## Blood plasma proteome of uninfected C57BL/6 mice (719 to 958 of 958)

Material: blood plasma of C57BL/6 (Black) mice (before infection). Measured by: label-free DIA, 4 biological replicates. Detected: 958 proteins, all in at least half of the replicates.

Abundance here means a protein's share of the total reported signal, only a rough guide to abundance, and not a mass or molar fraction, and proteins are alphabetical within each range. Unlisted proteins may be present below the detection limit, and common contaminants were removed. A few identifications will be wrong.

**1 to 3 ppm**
Adsl (Adenylosuccinate lyase); Alad (Delta-aminolevulinic acid dehydratase); Ank1 (Ankyrin-1); Anxa2 (Annexin A2); Arhgap1 (Rho GTPase-activating protein 1); Arl8b (ADP-ribosylation factor-like protein 8B); Atp6v1a (V-type proton ATPase catalytic subunit A); B4galnt1 (Beta-1,4 N-acetylgalactosaminyltransferase 1); Bsg (Basigin); Calm4 (Calmodulin-4); Cct2 (T-complex protein 1 subunit beta); Cct6a (T-complex protein 1 subunit zeta); Cdh2 (Cadherin-2); Ces2g (Carboxylic ester hydrolase); Col12a1 (Collagen alpha-1(XII) chain); Col6a3 (Collagen, type VI, alpha 3); Cps1 (Carbamoyl-phosphate synthase [ammonia], mitochondrial); Crip1 (Cysteine-rich protein 1); Csf1 (Macrophage colony-stimulating factor 1); Dnm1l (Dynamin-1-like protein); Ehd1 (EH domain-containing protein 1); Ehd3 (EH domain-containing protein 3); Eif2s1 (Eukaryotic translation initiation factor 2 subunit 1); Eif5 (Eukaryotic translation initiation factor 5); Epb41 (Protein 4.1); Erp29 (Endoplasmic reticulum resident protein 29).
Fasn (Fatty acid synthase); Fgl1 (Fibrinogen-like protein 1); Glod4 (Glyoxalase domain-containing protein 4); Gmfb (Glia maturation factor beta); Gnpda1 (Glucosamine-6-phosphate deaminase 1); Gss (Glutathione synthetase); H2az1/H2az2 (Histone H2A.Z); Hadhb (Trifunctional enzyme subunit beta, mitochondrial); Hal (Histidine ammonia-lyase); Hars1 (Histidine--tRNA ligase, cytoplasmic); Hnrnpk (Heterogeneous nuclear ribonucleoprotein K); Hspa1l (Heat shock 70 kDa protein 1-like); Hspg2 (Basement membrane-specific heparan sulfate proteoglycan core protein); Ifi30 (Gamma-interferon-inducible lysosomal thiol reductase); Ighv9-4 (Immunoglobulin heavy variable 9-4); Igkv12-38 (Immunoglobulin kappa chain variable 12-38); Iqgap1 (Ras GTPase-activating-like protein IQGAP1); Itga6 (Integrin alpha-6); Kif2a (Kinesin-like protein KIF2A); L1cam (Neural cell adhesion molecule L1); Lgals3 (Galectin-3); Lgals3bp (Galectin-3-binding protein); Met (Hepatocyte growth factor receptor); Mmp19 (Matrix metalloproteinase-19); Myh2/Myh1 (Myosin-2); Nid1 (Nidogen-1).
Nme1 (Nucleoside diphosphate kinase A); Nsf (Vesicle-fusing ATPase); Nsfl1c (NSFL1 cofactor p47); Pdcd6 (Programmed cell death protein 6); Pdcd6ip (Programmed cell death 6-interacting protein); Pde5a (cGMP-specific 3',5'-cyclic phosphodiesterase); Pdia6 (Protein disulfide-isomerase A6); Pls1 (Plastin-1); Ppp1ca (Serine/threonine-protein phosphatase PP1-alpha catalytic subunit); Ppp1r7 (Protein phosphatase 1 regulatory subunit 7); Prkaca (cAMP-dependent protein kinase catalytic subunit alpha); Psmc1 (26S proteasome regulatory subunit 4); Psmd12 (26S proteasome non-ATPase regulatory subunit 12); Psmd13 (26S proteasome non-ATPase regulatory subunit 13); Psmd5 (26S proteasome non-ATPase regulatory subunit 5); Rab14 (Ras-related protein Rab-14); Rarres2 (Retinoic acid receptor responder protein 2); Rplp2 (Large ribosomal subunit protein P2); Rps13 (Small ribosomal subunit protein uS15); Rps3 (Small ribosomal subunit protein uS3); Rpsa (Small ribosomal subunit protein uS2); Sars1 (Serine--tRNA ligase, cytoplasmic); Slc25a5 (ADP/ATP translocase 2); Snd1 (Staphylococcal nuclease domain-containing protein 1); Sptan1 (Spectrin alpha chain, non-erythrocytic 1); Tcp1 (T-complex protein 1 subunit alpha).
Timp2 (Metalloproteinase inhibitor 2); Tpi1 (Triosephosphate isomerase); Tpp2 (Tripeptidyl-peptidase 2); Ttll12 (Tubulin--tyrosine ligase-like protein 12); Vwa5a (von Willebrand factor A domain-containing protein 5A); Wars1 (Tryptophan--tRNA ligase, cytoplasmic); Ywhaq (14-3-3 protein theta).

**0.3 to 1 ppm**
Acat1 (Acetyl-CoA acetyltransferase, mitochondrial); Acly (ATP-citrate synthase); Actbl2 (Beta-actin-like protein 2); Actr1a (Alpha-centractin); Add1 (Alpha-adducin); Aldh1a2 (Retinal dehydrogenase 2); Ap1b1 (AP-1 complex subunit beta-1); Arpc1b (Actin-related protein 2/3 complex subunit 1B); Arpc2 (Actin-related protein 2/3 complex subunit 2); Arpc5l (Actin-related protein 2/3 complex subunit 5-like protein); Arrb1 (Beta-arrestin-1); Atp2a3 (Sarcoplasmic/endoplasmic reticulum calcium ATPase 3); Bgn (Biglycan); Casp3 (Caspase-3); Cct5 (T-complex protein 1 subunit epsilon); Cd109 (CD109 antigen); Cd48 (CD48 antigen); Cela3b (Chymotrypsin-like elastase family member 3B); Chia (Acidic mammalian chitinase); Ckmt2 (Creatine kinase S-type, mitochondrial); Clic4 (Chloride intracellular channel protein 4); Cnn2 (Calponin-2); Cr1l (Complement component receptor 1-like protein); Crabp1 (Cellular retinoic acid-binding protein 1); Ctsc (Dipeptidyl peptidase 1); Cyrib (CYFIP-related Rac1 interactor B); Ddx39b (Spliceosome RNA helicase Ddx39b); Dpp3 (Dipeptidyl peptidase 3).
Eef1d (Elongation factor 1-delta); Eif3c (Eukaryotic translation initiation factor 3 subunit C); Eif4g1 (Eukaryotic translation initiation factor 4 gamma 1); Elob (Elongin-B); Epb42 (Protein 4.2); Etf1 (Eukaryotic peptide chain release factor subunit 1); Ext2 (Exostosin-2); Farsb (Phenylalanine--tRNA ligase beta subunit); Fn3krp (Ketosamine-3-kinase); Fscn1 (Fascin); Fth1 (Ferritin heavy chain); Get3 (ATPase GET3); Gnb2 (Guanine nucleotide-binding protein G(I)/G(S)/G(T) subunit beta-2); Hmbs (Porphobilinogen deaminase); Hnrnpa2b1 (Heterogeneous nuclear ribonucleoproteins A2/B1); Hnrnpa3 (Heterogeneous nuclear ribonucleoprotein A3); Hnrnpd (Heterogeneous nuclear ribonucleoprotein D0); Hpcal1 (Hippocalcin-like protein 1); Hspa9 (Stress-70 protein, mitochondrial); Htra1 (Serine protease HTRA1); Idi1 (Isopentenyl-diphosphate Delta-isomerase 1); Igfbp2 (Insulin-like growth factor-binding protein 2); Il2rg (Cytokine receptor common subunit gamma); Impdh2 (Inosine-5'-monophosphate dehydrogenase 2); Ipo5 (Importin-5); Itpa (Inosine triphosphate pyrophosphatase); Kalrn (Kalirin); Kars1 (Lysine--tRNA ligase).
Kpna3 (Importin subunit alpha-4); Kpnb1 (Importin subunit beta-1); Lamc1 (Laminin subunit gamma-1); Lasp1 (LIM and SH3 domain protein 1); Lmna (Prelamin-A/C); Macroh2a1 (Core histone macro-H2A.1); Man2b2 (Epididymis-specific alpha-mannosidase); Mapk14 (Mitogen-activated protein kinase 14); Mapre1 (Microtubule-associated protein RP/EB family member 1); Mpo (Myeloperoxidase); Myoc (Myocilin); Nans (N-acetylneuraminate-9-phosphate synthase); Ncl (Nucleolin); Npepps (Puromycin-sensitive aminopeptidase); Nras/Kras (GTPase NRas); Nt5c (5'(3')-deoxyribonucleotidase, cytosolic type); Otub1 (Ubiquitin thioesterase OTUB1); Pa2g4 (Proliferation-associated protein 2G4); Pacsin2 (Protein kinase C and casein kinase substrate in neurons protein 2); Pafah1b1 (Platelet-activating factor acetylhydrolase IB subunit beta); Pcbp1 (Poly(rC)-binding protein 1); Pdcd10 (Programmed cell death protein 10); Pdlim1 (PDZ and LIM domain protein 1); Pfkl (ATP-dependent 6-phosphofructokinase, liver type); Pgm1 (Phosphoglucomutase-1); Pgm2 (Phosphopentomutase); Pitpna (Phosphatidylinositol transfer protein alpha isoform); Pla1a (Phospholipase A1 member A).
Plod1 (Procollagen-lysine,2-oxoglutarate 5-dioxygenase 1); Ppp1cb (Serine/threonine-protein phosphatase PP1-beta catalytic subunit); Prdx4 (Peroxiredoxin-4); Prss34 (Mast cell protease-11); Psmc2 (26S proteasome regulatory subunit 7); Psmc3 (26S proteasome regulatory subunit 6A); Psmc4 (26S proteasome regulatory subunit 6B); Psmd8 (26S proteasome non-ATPase regulatory subunit 8); Rack1 (Small ribosomal subunit protein RACK1); Rad23a (UV excision repair protein RAD23 homolog A); Rnpep (Aminopeptidase B); Rps10 (Small ribosomal subunit protein eS10); Rps12 (Small ribosomal subunit protein eS12); Rps17 (Small ribosomal subunit protein eS17); Rps18 (Small ribosomal subunit protein uS13); Rps20 (Small ribosomal subunit protein uS10); Rps3a (Small ribosomal subunit protein eS1); Saa1 (Serum amyloid A-1 protein); Samhd1 (Deoxynucleoside triphosphate triphosphohydrolase SAMHD1); Sec14l2 (SEC14-like protein 2); Skp1 (S-phase kinase-associated protein 1); Sparc (SPARC); Sptbn1 (Spectrin beta chain, non-erythrocytic 1); Stard10 (START domain-containing protein 10); Tagln (Transgelin); Tgfb1 (Transforming growth factor beta-1 proprotein); Tubb3 (Tubulin beta-3 chain); Uap1l1 (UDP-N-acetylhexosamine pyrophosphorylase-like protein 1).
Ubash3b (Ubiquitin-associated and SH3 domain-containing protein B); Ube2k (Ubiquitin-conjugating enzyme E2 K); Ube2o ((E3-independent) E2 ubiquitin-conjugating enzyme UBE2O); Urod (Uroporphyrinogen decarboxylase); Ywhab (14-3-3 protein beta/alpha); Ywhag (14-3-3 protein gamma).

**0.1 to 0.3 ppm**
Aars1 (Alanine--tRNA ligase, cytoplasmic); Ahsa1 (Activator of 90 kDa heat shock protein ATPase homolog 1); Apoa5 (Apolipoprotein A-V); Atp2a2 (Sarcoplasmic/endoplasmic reticulum calcium ATPase 2); Cpne1 (Copine-1); Diaph1 (Protein diaphanous homolog 1); Dusp3 (Dual specificity protein phosphatase 3); Dync1h1 (Cytoplasmic dynein 1 heavy chain 1); Ezr (Ezrin); Fstl1 (Follistatin-related protein 1); Gart (Trifunctional purine biosynthetic protein adenosine-3); Hbq1b (Globin d1); Hyou1 (Hypoxia up-regulated protein 1); Igfbp6 (Insulin-like growth factor-binding protein 6); Isoc1 (Isochorismatase domain-containing protein 1); Lgmn (Legumain); Lypla2 (Acyl-protein thioesterase 2); Mtco2 (Cytochrome c oxidase subunit 2); Mybpc3 (Myosin-binding protein C, cardiac-type); Notch2 (Neurogenic locus notch homolog protein 2); Psmd11 (26S proteasome non-ATPase regulatory subunit 11); Psme3 (Proteasome activator complex subunit 3); Pygl (Glycogen phosphorylase, liver form); Rasa3 (Ras GTPase-activating protein 3); Rpl8 (Large ribosomal subunit protein uL2).
Slc25a3 (Solute carrier family 25 member 3); Spr (Sepiapterin reductase); Sub1 (Activated RNA polymerase II transcriptional coactivator p15); Txnrd1 (Thioredoxin reductase 1, cytoplasmic); Uba7 (Ubiquitin-like modifier-activating enzyme 7); Ube2r2 (Ubiquitin-conjugating enzyme E2 R2); Xpo7 (Exportin-7); Yars1 (Tyrosine--tRNA ligase, cytoplasmic); Yod1 (Ubiquitin thioesterase OTU1).

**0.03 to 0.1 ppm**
Coro1c (Coronin-1C); Phpt1 (14 kDa phosphohistidine phosphatase); Psmb9 (Proteasome subunit beta type-9).